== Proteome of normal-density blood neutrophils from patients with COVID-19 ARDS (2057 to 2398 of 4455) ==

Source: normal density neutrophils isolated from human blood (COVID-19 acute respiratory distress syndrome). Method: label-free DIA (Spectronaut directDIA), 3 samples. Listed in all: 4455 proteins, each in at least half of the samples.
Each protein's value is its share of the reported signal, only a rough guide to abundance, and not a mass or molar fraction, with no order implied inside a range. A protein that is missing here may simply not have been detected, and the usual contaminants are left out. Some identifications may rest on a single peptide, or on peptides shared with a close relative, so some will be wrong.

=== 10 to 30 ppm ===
  CARD9 (Caspase recruitment domain-containing protein 9)
  CTBP1 (C-terminal-binding protein 1)
  LXN (Latexin)
  NRDC (Nardilysin)
  POLR2A (DNA-directed RNA polymerase II subunit RPB1)

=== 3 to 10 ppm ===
  A1BG (Alpha-1B-glycoprotein)
  AAK1 (AP2-associated protein kinase 1)
  ABHD5 (1-acylglycerol-3-phosphate O-acyltransferase ABHD5)
  ACADS (Short-chain specific acyl-CoA dehydrogenase, mitochondrial)
  ACADSB (Short/branched chain specific acyl-CoA dehydrogenase, mitochondrial)
  ACBD3 (Golgi resident protein GCP60)
  ACO1 (Cytoplasmic aconitate hydratase)
  ACOT13 (Acyl-coenzyme A thioesterase 13)
  ACP2 (Lysosomal acid phosphatase)
  ACTG2 (Actin, gamma-enteric smooth muscle)
  ACTR10 (Actin-related protein 10)
  ADA (Adenosine deaminase)
  ADPRS (ADP-ribosylhydrolase ARH3)
  AFG3L2 (Mitochondrial inner membrane m-AAA protease component AFG3L2)
  AGAP2 (Arf-GAP with GTPase, ANK repeat and PH domain-containing protein 2)
  AGPAT2 (1-acyl-sn-glycerol-3-phosphate acyltransferase beta)
  AIMP2 (Aminoacyl tRNA synthase complex-interacting multifunctional protein 2)
  ALDH3A2 (Aldehyde dehydrogenase family 3 member A2)
  ANO6 (Anoctamin-6)
  ANTXR2 (Anthrax toxin receptor 2)
  ARFGEF2 (Brefeldin A-inhibited guanine nucleotide-exchange protein 2)
  ARHGAP27 (Rho GTPase-activating protein 27)
  ARID3A (AT-rich interactive domain-containing protein 3A)
  ARL1 (ADP-ribosylation factor-like protein 1)
  ARMC8 (Armadillo repeat-containing protein 8)
  ARMT1 (Damage-control phosphatase ARMT1)
  ARPC5L (Actin-related protein 2/3 complex subunit 5-like protein)
  ARRB1 (Beta-arrestin-1)
  ASPM (Abnormal spindle-like microcephaly-associated protein)
  ASRGL1 (Isoaspartyl peptidase/L-asparaginase)
  B4GALT1 (Beta-1,4-galactosyltransferase 1)
  BANF1 (Barrier-to-autointegration factor)
  BCLAF1 (Bcl-2-associated transcription factor 1)
  BICD2 (Protein bicaudal D homolog 2)
  BLOC1S2 (Biogenesis of lysosome-related organelles complex 1 subunit 2)
  BNIP2 (BCL2/adenovirus E1B 19 kDa protein-interacting protein 2)
  BORCS6 (BLOC-1-related complex subunit 6)
  CASP10 (Caspase-10)
  CBX1 (Chromobox protein homolog 1)
  CD46 (Membrane cofactor protein)
  CDK11B (Cyclin-dependent kinase 11B)
  CDS2 (Phosphatidate cytidylyltransferase 2)
  CEBPE (CCAAT/enhancer-binding protein epsilon)
  CGGBP1 (CGG triplet repeat-binding protein 1)
  CHCHD2 (Coiled-coil-helix-coiled-coil-helix domain-containing protein 2)
  CHCHD3 (MICOS complex subunit MIC19)
  CHID1 (Chitinase domain-containing protein 1)
  CHMP3 (Charged multivesicular body protein 3)
  CHMP6 (Charged multivesicular body protein 6)
  CIAPIN1 (Anamorsin)
  CLEC5A (C-type lectin domain family 5 member A)
  CLIP1 (CAP-Gly domain-containing linker protein 1)
  CMAS (N-acylneuraminate cytidylyltransferase)
  CMTM6 (CKLF-like MARVEL transmembrane domain-containing protein 6)
  CMTR1 (Cap-specific mRNA (nucleoside-2'-O-)-methyltransferase 1)
  COMMD2 (COMM domain-containing protein 2)
  COPS5 (COP9 signalosome complex subunit 5)
  COPS6 (COP9 signalosome complex subunit 6)
  COPS7A (COP9 signalosome complex subunit 7a)
  COQ6 (Ubiquinone biosynthesis monooxygenase COQ6, mitochondrial)
  COX5A (Cytochrome c oxidase subunit 5A, mitochondrial)
  COX6B1 (Cytochrome c oxidase subunit 6B1)
  CPSF3 (Cleavage and polyadenylation specificity factor subunit 3)
  CRYBG1 (Beta/gamma crystallin domain-containing protein 1)
  CSGALNACT2 (Chondroitin sulfate N-acetylgalactosaminyltransferase 2)
  CSNK2A2 (Casein kinase II subunit alpha')
  CTCF (Transcriptional repressor CTCF)
  CXCR1 (C-X-C chemokine receptor type 1)
  CXorf38 (Uncharacterized protein CXorf38)
  CYLD (Ubiquitin carboxyl-terminal hydrolase CYLD)
  CYSTM1 (Cysteine-rich and transmembrane domain-containing protein 1)
  DAD1 (Dolichyl-diphosphooligosaccharide--protein glycosyltransferase subunit DAD1)
  DCK (Deoxycytidine kinase)
  DCUN1D1 (DCN1-like protein 1)
  DDAH2 (Putative hydrolase DDAH2)
  DDRGK1 (DDRGK domain-containing protein 1)
  DDX19B (ATP-dependent RNA helicase DDX19B)
  DDX23 (Probable ATP-dependent RNA helicase DDX23)
  DENND3 (DENN domain-containing protein 3)
  DERL1 (Derlin-1)
  DGKZ (Diacylglycerol kinase zeta)
  DNMBP (Dynamin-binding protein)
  DSTN (Destrin)
  DUSP3 (Dual specificity protein phosphatase 3)
  DYNLL1 (Dynein light chain 1, cytoplasmic)
  EDC4 (Enhancer of mRNA-decapping protein 4)
  EEA1 (Early endosome antigen 1)
  EEPD1 (Endonuclease/exonuclease/phosphatase family domain-containing protein 1)
  EHBP1L1 (EH domain-binding protein 1-like protein 1)
  EHHADH (Peroxisomal bifunctional enzyme)
  ELAC2 (Zinc phosphodiesterase ELAC protein 2)
  ELMOD2 (ELMO domain-containing protein 2)
  ELOC (Elongin-C)
  EMC1 (ER membrane protein complex subunit 1)
  ENOPH1 (Enolase-phosphatase E1)
  EPPK1 (Epiplakin)
  ERMP1 (Endoplasmic reticulum metallopeptidase 1)
  ETFDH (Electron transfer flavoprotein-ubiquinone oxidoreductase, mitochondrial)
  EXOC1 (Exocyst complex component 1)
  EXOC8 (Exocyst complex component 8)
  FADD (FAS-associated death domain protein)
  FAF2 (FAS-associated factor 2)
  FBXO6 (F-box only protein 6)
  FN3KRP (Ketosamine-3-kinase)
  FXR2 (RNA-binding protein FXR2)
  G3BP1 (Ras GTPase-activating protein-binding protein 1)
  GALC (Galactocerebrosidase)
  GALM (Galactose mutarotase)
  GALNT1 (Polypeptide N-acetylgalactosaminyltransferase 1)
  GALNT2 (Polypeptide N-acetylgalactosaminyltransferase 2)
  GAR1 (H/ACA ribonucleoprotein complex subunit 1)
  GBF1 (Golgi-specific brefeldin A-resistance guanine nucleotide exchange factor 1)
  GCDH (Glutaryl-CoA dehydrogenase, mitochondrial)
  GFAP (Glial fibrillary acidic protein)
  GHITM (Growth hormone-inducible transmembrane protein)
  GIMAP4 (GTPase IMAP family member 4)
  GLG1 (Golgi apparatus protein 1)
  GLRX3 (Glutaredoxin-3)
  GMPR2 (GMP reductase 2)
  GORASP2 (Golgi reassembly-stacking protein 2)
  GPAA1 (GPI-anchor transamidase component GPAA1)
  GPX4 (Phospholipid hydroperoxide glutathione peroxidase GPX4)
  GSTM1 (Glutathione S-transferase Mu 1)
  HACD3 (Very-long-chain (3R)-3-hydroxyacyl-CoA dehydratase 3)
  HELZ2 (3'-5' exoribonuclease HELZ2)
  HERC4 (Probable E3 ubiquitin-protein ligase HERC4)
  HLA-F (HLA class I histocompatibility antigen, alpha chain F)
  HMGCL (Hydroxymethylglutaryl-CoA lyase, mitochondrial)
  HS1BP3 (HCLS1-binding protein 3)
  HSPB1 (Heat shock protein beta-1)
  IAH1 (Isoamyl acetate-hydrolyzing esterase 1 homolog)
  IDH3A (Isocitrate dehydrogenase [NAD] subunit alpha, mitochondrial)
  IFI44 (Interferon-induced protein 44)
  IGBP1 (Immunoglobulin-binding protein 1)
  IKBKB (Inhibitor of nuclear factor kappa-B kinase subunit beta)
  IL17RA (Interleukin-17 receptor A)
  ILVBL (2-hydroxyacyl-CoA lyase 2)
  INTS1 (Integrator complex subunit 1)
  IPO9 (Importin-9)
  IRAG2 (Inositol 1,4,5-triphosphate receptor associated 2)
  IRAK4 (Interleukin-1 receptor-associated kinase 4)
  ISG20 (Interferon-stimulated gene 20 kDa protein)
  ITGB1 (Integrin beta-1)
  ITPR2 (Inositol 1,4,5-trisphosphate-gated calcium channel ITPR2)
  IVNS1ABP (Influenza virus NS1A-binding protein)
  JAK1 (Tyrosine-protein kinase JAK1)
  KIF1B (Kinesin-like protein KIF1B)
  LAIR1 (Leukocyte-associated immunoglobulin-like receptor 1)
  LAMTOR4 (Ragulator complex protein LAMTOR4)
  LEMD2 (LEM domain-containing protein 2)
  LILRA5 (Leukocyte immunoglobulin-like receptor subfamily A member 5)
  LIMK2 (LIM domain kinase 2)
  LRBA (Lipopolysaccharide-responsive and beige-like anchor protein)
  LRPAP1 (Alpha-2-macroglobulin receptor-associated protein)
  LRRC57 (Leucine-rich repeat-containing protein 57)
  LYST (Lysosomal-trafficking regulator)
  LZIC (Protein LZIC)
  M6PR (Cation-dependent mannose-6-phosphate receptor)
  MAFG (Transcription factor MafG)
  MAN2C1 (Alpha-mannosidase 2C1)
  MAP2K4 (Dual specificity mitogen-activated protein kinase kinase 4)
  MAP4 (Microtubule-associated protein 4)
  MBOAT2 (Membrane-bound glycerophospholipid O-acyltransferase 2)
  MBP (Myelin basic protein)
  MCM5 (DNA replication licensing factor MCM5)
  MCMBP (Mini-chromosome maintenance complex-binding protein)
  MCTP2 (Multiple C2 and transmembrane domain-containing protein 2)
  MGAM2 (Probable maltase-glucoamylase 2)
  MGAT1 (Alpha-1,3-mannosyl-glycoprotein 2-beta-N-acetylglucosaminyltransferase)
  MIA3 (Transport and Golgi organization protein 1 homolog)
  MKI67 (Proliferation marker protein Ki-67)
  MOB4 (MOB-like protein phocein)
  MPG (DNA-3-methyladenine glycosylase)
  MPP1 (55 kDa erythrocyte membrane protein)
  MRE11 (Double-strand break repair protein MRE11)
  MROH1 (Maestro heat-like repeat-containing protein family member 1)
  MTMR6 (Phosphatidylinositol-3,5-bisphosphate 3-phosphatase MTMR6)
  MTOR (Serine/threonine-protein kinase mTOR)
  MYCBP (c-Myc-binding protein)
  MYCBP2 (E3 ubiquitin-protein ligase MYCBP2)
  MYD88 (Myeloid differentiation primary response protein MyD88)
  MZB1 (Marginal zone B- and B1-cell-specific protein)
  NADK2 (NAD kinase 2, mitochondrial)
  NDUFB10 (NADH dehydrogenase [ubiquinone] 1 beta subcomplex subunit 10)
  NDUFS2 (NADH dehydrogenase [ubiquinone] iron-sulfur protein 2, mitochondrial)
  NECAP2 (Adaptin ear-binding coat-associated protein 2)
  NFAM1 (NFAT activation molecule 1)
  NFE2 (Transcription factor NF-E2 45 kDa subunit)
  NIPSNAP2 (Protein NipSnap homolog 2)
  NPLOC4 (Nuclear protein localization protein 4 homolog)
  NPTN (Neuroplastin)
  NRBF2 (Nuclear receptor-binding factor 2)
  NRBP1 (Nuclear receptor-binding protein)
  NRF1 (Nuclear respiratory factor 1)
  NT5C3A (Cytosolic 5'-nucleotidase 3A)
  NUBP2 (Cytosolic Fe-S cluster assembly factor NUBP2)
  NUCKS1 (Nuclear ubiquitous casein and cyclin-dependent kinase substrate 1)
  NUDT16 (U8 snoRNA-decapping enzyme)
  NUDT3 (Diphosphoinositol polyphosphate phosphohydrolase 1)
  NUDT4 (Diphosphoinositol polyphosphate phosphohydrolase 2)
  NUP133 (Nuclear pore complex protein Nup133)
  NUP54 (Nucleoporin p54)
  NUP62 (Nuclear pore glycoprotein p62)
  NUP88 (Nuclear pore complex protein Nup88)
  OASL (2'-5'-oligoadenylate synthase-like protein)
  OSTC (Oligosaccharyltransferase complex subunit OSTC)
  OTULIN (Ubiquitin thioesterase otulin)
  PAFAH1B3 (Platelet-activating factor acetylhydrolase IB subunit alpha1)
  PDCD4 (Programmed cell death protein 4)
  PDK3 ([Pyruvate dehydrogenase (acetyl-transferring)] kinase isozyme 3, mitochondrial)
  PDLIM2 (PDZ and LIM domain protein 2)
  PEF1 (Peflin)
  PEPD (Xaa-Pro dipeptidase)
  PEX11B (Peroxisomal membrane protein 11B)
  PFDN6 (Prefoldin subunit 6)
  PFKP (ATP-dependent 6-phosphofructokinase, platelet type)
  PIGT (GPI-anchor transamidase component PIGT)
  PIK3R4 (Phosphoinositide 3-kinase regulatory subunit 4)
  PIN4 (Peptidyl-prolyl cis-trans isomerase NIMA-interacting 4)
  PLAA (Phospholipase A-2-activating protein)
  PLD3 (5'-3' exonuclease PLD3)
  PNN (Pinin)
  POFUT1 (GDP-fucose protein O-fucosyltransferase 1)
  POLR2B (DNA-directed RNA polymerase II subunit RPB2)
  PPIH (Peptidyl-prolyl cis-trans isomerase H)
  PPP3CB (Serine/threonine-protein phosphatase 2B catalytic subunit beta isoform)
  PPP4C (Serine/threonine-protein phosphatase 4 catalytic subunit)
  PPP4R1 (Serine/threonine-protein phosphatase 4 regulatory subunit 1)
  PRDX4 (Peroxiredoxin-4)
  PRKCA (Protein kinase C alpha type)
  PRKD2 (Serine/threonine-protein kinase D2)
  PRPF4 (U4/U6 small nuclear ribonucleoprotein Prp4)
  PRPF40A (Pre-mRNA-processing factor 40 homolog A)
  PSEN1 (Presenilin-1)
  PSMD10 (26S proteasome non-ATPase regulatory subunit 10)
  PSMF1 (Proteasome inhibitor PI31 subunit)
  PTDSS1 (Phosphatidylserine synthase 1)
  PTGR1 (Prostaglandin reductase 1)
  PTPN23 (Tyrosine-protein phosphatase non-receptor type 23)
  PURA (Transcriptional activator protein Pur-alpha)
  QKI (KH domain-containing RNA-binding protein QKI)
  RAB19 (Ras-related protein Rab-19)
  RAB33A (Ras-related protein Rab-33A)
  RAB37 (Ras-related protein Rab-37)
  RAB9A (Ras-related protein Rab-9A)
  RAB9B (Ras-related protein Rab-9B)
  RALA (Ras-related protein Ral-A)
  RALGAPA2 (Ral GTPase-activating protein subunit alpha-2)
  RAP1GDS1 (Rap1 GTPase-GDP dissociation stimulator 1)
  RASA2 (Ras GTPase-activating protein 2)
  RASSF5 (Ras association domain-containing protein 5)
  RBBP7 (Histone-binding protein RBBP7)
  RFT1 (Man(5)GlcNAc(2)-PP-dolichol translocation protein RFT1)
  RHEB (GTP-binding protein Rheb)
  RIN3 (Ras and Rab interactor 3)
  RMDN1 (Regulator of microtubule dynamics protein 1)
  RNASEH2A (Ribonuclease H2 subunit A)
  RNF31 (E3 ubiquitin-protein ligase RNF31)
  RPA2 (Replication protein A 32 kDa subunit)
  RPL32 (Large ribosomal subunit protein eL32)
  RPS27L (Ribosomal protein eS27-like)
  SART1 (U4/U6.U5 tri-snRNP-associated protein 1)
  SBF1 (Myotubularin-related protein 5)
  SCRN1 (Secernin-1)
  SEC24D (Protein transport protein Sec24D)
  SELENOF (Selenoprotein F)
  SERPINB9 (Serpin B9)
  SF3A2 (Splicing factor 3A subunit 2)
  SF3B4 (Splicing factor 3B subunit 4)
  SF3B6 (Splicing factor 3B subunit 6)
  SHMT1 (Serine hydroxymethyltransferase, cytosolic)
  SLC12A6 (Solute carrier family 12 member 6)
  SLC27A3 (Long-chain fatty acid transport protein 3)
  SLC31A1 (High affinity copper uptake protein 1)
  SLC39A11 (Zinc transporter ZIP11)
  SMARCD2 (SWI/SNF-related matrix-associated actin-dependent regulator of chromatin subfamily D member 2)
  SNAPIN (SNARE-associated protein Snapin)
  SNRNP40 (U5 small nuclear ribonucleoprotein 40 kDa protein)
  SNRPB2 (U2 small nuclear ribonucleoprotein B'')
  SNRPF (Small nuclear ribonucleoprotein F)
  SNX12 (Sorting nexin-12)
  SON (Protein SON)
  SP110 (Sp110 nuclear body protein)
  SPCS1 (Signal peptidase complex subunit 1)
  SPTLC1 (Serine palmitoyltransferase 1)
  SRP54 (Signal recognition particle subunit SRP54)
  SRRM1 (Serine/arginine repetitive matrix protein 1)
  SRSF10 (Serine/arginine-rich splicing factor 10)
  STK24 (Serine/threonine-protein kinase 24)
  STRAP (Serine-threonine kinase receptor-associated protein)
  STX4 (Syntaxin-4)
  SYNE3 (Nesprin-3)
  SYNGR1 (Synaptogyrin-1)
  SYNJ1 (Synaptojanin-1)
  TANGO2 (Transport and Golgi organization protein 2 homolog)
  TBC1D13 (TBC1 domain family member 13)
  TBC1D2B (TBC1 domain family member 2B)
  TBC1D9B (TBC1 domain family member 9B)
  THUMPD1 (THUMP domain-containing protein 1)
  TLN2 (Talin-2)
  TMEM167A (Protein kish-A)
  TMEM67 (Meckelin)
  TMSB10 (Thymosin beta-10)
  TNFRSF10C (Tumor necrosis factor receptor superfamily member 10C)
  TOMM40 (Mitochondrial import receptor subunit TOM40 homolog)
  TP53I11 (Tumor protein p53-inducible protein 11)
  TRA2A (Transformer-2 protein homolog alpha)
  TRADD (Tumor necrosis factor receptor type 1-associated DEATH domain protein)
  TRIM16 (Tripartite motif-containing protein 16)
  TSC22D4 (TSC22 domain family protein 4)
  TXNDC12 (Thioredoxin domain-containing protein 12)
  TYROBP (TYRO protein tyrosine kinase-binding protein)
  U2SURP (U2 snRNP-associated SURP motif-containing protein)
  UBA2 (SUMO-activating enzyme subunit 2)
  UBA5 (Ubiquitin-like modifier-activating enzyme 5)
  UBAP2L (Ubiquitin-associated protein 2-like)
  UBASH3B (Ubiquitin-associated and SH3 domain-containing protein B)
  UBE2J1 (Ubiquitin-conjugating enzyme E2 J1)
  UBE2V2 (Ubiquitin-conjugating enzyme E2 variant 2)
  UBE3C (Ubiquitin-protein ligase E3C)
  UFM1 (Ubiquitin-fold modifier 1)
  UNC93B1 (Protein unc-93 homolog B1)
  UQCRQ (Cytochrome b-c1 complex subunit 8)
  USP4 (Ubiquitin carboxyl-terminal hydrolase 4)
  VCPIP1 (Deubiquitinating protein VCPIP1)
  VPS13A (Intermembrane lipid transfer protein VPS13A)
  VPS25 (Vacuolar protein-sorting-associated protein 25)
  VPS28 (Vacuolar protein sorting-associated protein 28 homolog)
  VPS36 (Vacuolar protein-sorting-associated protein 36)
  VPS41 (Vacuolar protein sorting-associated protein 41 homolog)
  VPS4A (Vacuolar protein sorting-associated protein 4A)
  VTI1B (Vesicle transport through interaction with t-SNAREs homolog 1B)
  WASH3P/WASH2P (Putative WAS protein family homolog 3)
  WDR5 (WD repeat-containing protein 5)
  ZMPSTE24 (CAAX prenyl protease 1 homolog)
  ZNRF2 (E3 ubiquitin-protein ligase ZNRF2)
  ZZEF1 (Zinc finger ZZ-type and EF-hand domain-containing protein 1)